SLC30A7 (Zinc transporter), Sus scrofa [A0A0B8RT70]

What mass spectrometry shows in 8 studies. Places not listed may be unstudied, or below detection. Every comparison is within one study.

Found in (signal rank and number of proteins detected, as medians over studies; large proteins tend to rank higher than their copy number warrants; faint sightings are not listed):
proximal colon	rank 1200 of 3500 (1 study)
distal colon	rank 1300 of 3200 (1 study)
cecum	rank 1700 of 3500 (1 study)
pancreatic ductal organoids	rank 3000 of 8300 (1 study)
pancreas	rank 2700 of 6500 (2 studies, 1600 to 3700)
pituitary gland	rank 2700 of 6400 (1 study)
liver	rank 3300 of 5600 (1 study)
anterior pituitary cells	rank 3600 of 6400 (1 study)
endometrium	rank 3400 of 5100 (1 study)